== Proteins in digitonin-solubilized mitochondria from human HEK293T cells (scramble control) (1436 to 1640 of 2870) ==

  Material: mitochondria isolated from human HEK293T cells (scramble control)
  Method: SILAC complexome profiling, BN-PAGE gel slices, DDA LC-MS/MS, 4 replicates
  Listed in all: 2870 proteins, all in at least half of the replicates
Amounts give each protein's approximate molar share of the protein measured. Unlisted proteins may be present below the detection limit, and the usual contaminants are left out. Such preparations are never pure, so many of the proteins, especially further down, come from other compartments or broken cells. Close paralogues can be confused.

Gene	Amount (ppm)	Annotated in
SNAP23	38	cell membrane and synapse
AIMP2	38	cytoplasm and cytosol
ADAM10	38	cell membrane and Golgi
GPAA1	38	endoplasmic reticulum
CEBPZOS	38	mitochondrion
AP2M1	38	
HNRNPA3	38	
WFS1	38	
DDX39B	38	nucleus and cytoplasm
RAB39B	37	cell membrane and cytoplasmic vesicle membrane
NLRX1	37	mitochondrion
DMAC2	37	mitochondrion
CPS1	37	mitochondrion and nucleus
TOMM7	37	
FUCA2	37	secreted
THNSL1	37	
SLC38A1	37	
GPR50	37	cell membrane and postsynaptic density
CDK5RAP3	37	endoplasmic reticulum and cytoplasm
POGLUT3	37	endoplasmic reticulum
DBT	37	
KIF5B	36	cytoplasm and cytoskeleton
ABCB8	36	mitochondrion
NME4	36	
CMTM6	36	cell membrane and early endosome membrane
CNPY4	36	secreted
B3GLCT	36	endoplasmic reticulum
MUL1	36	mitochondrion and peroxisome
PCYOX1L	36	secreted
CLTA	36	cytoplasmic vesicle membrane and membrane
QTRT2	36	cytoplasm and mitochondrion
ACTR2	36	cytoplasm and cytoskeleton
KATNAL2	36	
MOSPD2	35	endoplasmic reticulum
PSMA4	35	
OXNAD1	35	
PPDPF	35	
DHX9	35	nucleus and nucleoplasm
SPPL2A	35	late endosome membrane and lysosome
HPRT1	35	cytoplasm
TAX1BP3	35	cytoplasm and nucleus
PSMB5	35	cytoplasm and nucleus
MSRB2	35	mitochondrion
NUBPL	35	mitochondrion
GGCX	35	
CARD19	34	nucleus and endoplasmic reticulum
ANO10	34	cell membrane
CCDC124	34	cytoplasm and cytoskeleton
ERLEC1	34	endoplasmic reticulum
ARF4	34	Golgi and membrane
RTRAF	34	nucleus and cytoplasm
SEPTIN7	34	
NDUFV3	34	mitochondrion
TYMS	34	nucleus and cytoplasm
PGLS	34	cytoplasm
EEF1A2	34	
ERGIC3	34	
HNRNPLL	34	
RETREG3	34	endoplasmic reticulum
RTCB	33	nucleus and cytoplasm
RABAC1	33	
CLGN	33	endoplasmic reticulum
PRR4	33	
DDX5	33	
COQ8B	33	mitochondrion and cytoplasm
TMED3	33	
SCAMP4	33	membrane
NONO	33	
TOR3A	33	cytoplasm and endoplasmic reticulum
MYL6	33	
SUB1	33	nucleus
FKBP14	33	endoplasmic reticulum
SEC23A	32	
VMA12	32	cytoplasmic vesicle and copi-coated vesicle membrane
TMTC3	32	membrane and endoplasmic reticulum
SMIM26	32	mitochondrion
ARPC2	32	cytoplasm and cytoskeleton
MFSD1	32	
OVCA2	32	
HDDC2	32	
SPTAN1	32	cytoplasm and cytoskeleton
VPS35	32	cytoplasm and membrane
COX17	32	mitochondrion and cytoplasm
WDR6	31	
MYL12A	31	
YARS1	31	cytoplasm and nucleus
TMEM214	31	endoplasmic reticulum
FABP5	31	cytoplasm and nucleus
PDK2	31	mitochondrion
PGS1	31	mitochondrion
PROCR	31	membrane
STX4	31	cell membrane and cell projection
HINT1	31	
ABCC4	31	basolateral cell membrane and apical cell membrane
UBE2I	31	
AP1B1	31	Golgi and cytoplasmic vesicle
TPT1	31	
SLC44A1	30	cell membrane and mitochondrion
METTL15	30	mitochondrion
BDH1	30	mitochondrion
ADPRS	30	nucleus and cytoplasm
IGF2R	30	Golgi and endosome membrane
LMF2	30	endoplasmic reticulum
BET1	30	
TMEM165	30	Golgi
SERINC1	30	endoplasmic reticulum
UCHL1	30	
TRNT1	30	mitochondrion and cytoplasm
JAM3	29	cell membrane and cell junction
GPI	29	cytoplasm and secreted
CHMP6	29	
SYVN1	29	endoplasmic reticulum
SUMF2	29	
SMIM8	29	membrane
GPX1	29	cytoplasm and mitochondrion
RAB23	29	cell membrane and cytoplasm
SLC25A40	29	mitochondrion
FARS2	29	mitochondrion
PTPN11	29	
QARS1	29	cytoplasm and cytosol
ITPA	28	cytoplasm
FLAD1	28	
TMEM41A	28	membrane
KPNB1	28	cytoplasm and nucleus
SLC1A4	28	membrane and melanosome
AKAP12	28	cytoplasm and cell cortex
METAP1D	28	mitochondrion
NME6	28	
ABHD17B	28	cell membrane and recycling endosome membrane
FARSB	28	cytoplasm
PSMA1	28	cytoplasm and nucleus
JPT2	28	
CRAT	28	
PIP4P1	28	late endosome membrane and lysosome
FAM241A	28	membrane
TRMT61B	27	mitochondrion
GK2	27	mitochondrion and cytoplasm
TMEM164	27	
PTK7	27	membrane and cell junction
UBE2T	27	nucleus
B4GAT1	27	Golgi
SPG7	27	mitochondrion
ETFRF1	26	mitochondrion
SEC24C	26	
RPL35A	26	cytoplasm
MIA2	26	endoplasmic reticulum
BCL2L12	26	
TRUB1	26	nucleus and cytoplasm
ZW10	26	cytoplasm and endoplasmic reticulum
NECTIN2	26	cell membrane
RARS2	26	mitochondrion
YIF1B	26	endoplasmic reticulum and Golgi
NDUFA7	26	mitochondrion
CNBP	26	nucleus and cytoplasm
SGPL1	26	endoplasmic reticulum
SLC25A30	26	mitochondrion
SNX3	26	early endosome and cytoplasmic vesicle
PLOD3	26	rough endoplasmic reticulum and endoplasmic reticulum
HSPH1	26	cytoplasm
PRPS1	26	
PARS2	26	mitochondrion
STIP1	26	cytoplasm and nucleus
GLRX2	26	mitochondrion and nucleus
ANO6	26	
CFL2	26	nucleus and cytoplasm
ISOC1	25	
UBE2C	25	
MCOLN1	25	late endosome membrane and lysosome
GOLPH3	25	Golgi and mitochondrion
HSD17B7	25	endoplasmic reticulum
NAPG	25	membrane and Golgi
NCR3LG1	25	cell membrane
NUP155	25	
TRMT5	25	mitochondrion and nucleus
PNP	25	cytoplasm
CIRBP	25	nucleus and nucleoplasm
SLC25A44	25	mitochondrion
SRC	25	cell membrane and mitochondrion
SORD	25	mitochondrion and cell projection
HSPB1	25	
MCUB	25	mitochondrion
PLGRKT	25	cell membrane
CLN8	25	endoplasmic reticulum
COX19	24	cytoplasm and cytosol
CCDC90B	24	mitochondrion
POFUT2	24	endoplasmic reticulum and Golgi
MT-ATP8	24	mitochondrion
PAFAH1B2	24	cytoplasm
PSMA3	24	cytoplasm and nucleus
IMPDH2	24	
SLC35B4	24	endoplasmic reticulum
AP1M1	24	Golgi and cytoplasmic vesicle
MCCC1	23	mitochondrion
MXRA7	23	membrane
DAZAP1	23	
STX8	23	membrane
MSI2	23	
SNRPD3	23	cytoplasm and cytosol
PTRHD1	23	
GPR89A	23	Golgi
GDPD1	23	cytoplasm and membrane
SVIP	23	membrane and smooth endoplasmic reticulum membrane
TTYH3	23	cell membrane
KHSRP	23	
FXN	23	